lpxK, Tetraacyldisaccharide 4'-kinase in Escherichia coli [P27300]

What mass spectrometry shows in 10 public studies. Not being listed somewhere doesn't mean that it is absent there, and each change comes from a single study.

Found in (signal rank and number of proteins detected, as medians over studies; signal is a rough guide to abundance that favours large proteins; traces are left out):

cultured cells | rank 1100 of 2100 (5 studies, 1100 to 1700)
cultured cells (Escherichia coli with Escherichia virus T7) | rank 1300 of 2700 (1 study)

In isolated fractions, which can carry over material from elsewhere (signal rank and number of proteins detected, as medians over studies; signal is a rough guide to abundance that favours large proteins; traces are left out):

cultured cells, membrane vesicles, gradient fraction 4 | rank 460 of 2000 (1 study)
cultured cells, membrane vesicles, gradient fraction 5 | rank 500 of 2000 (1 study)
cultured cells, membrane vesicles, gradient fraction 3 | rank 470 of 1600 (1 study)

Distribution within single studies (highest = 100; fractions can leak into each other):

fractions of cultured cells: membrane vesicles, gradient fraction 4 100, membrane vesicles, gradient fraction 5 82, membrane vesicles, gradient fraction 3 81, membrane vesicles, gradient fraction 6 61, down to membrane vesicles 30

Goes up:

5x rnpA49 amplification vs rnpA49 parent, both at 40 C, in Escherichia coli K-12 MG1655 cultures: 1.4× (n=2)

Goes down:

periplasmic hGH production (PhoA signal peptide) vs empty vector, in Escherichia coli W3110 Δrha cells carrying a rhamnose-inducible expression vector, grown in LB: quantified only in empty vector (n=3)

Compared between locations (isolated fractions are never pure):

Tris/Triton X-100-soluble fraction vs Tris-soluble fraction, in Escherichia coli K-12 MG1655 cells grown in LB to early stationary phase: quantified only in Triton-soluble (n=3)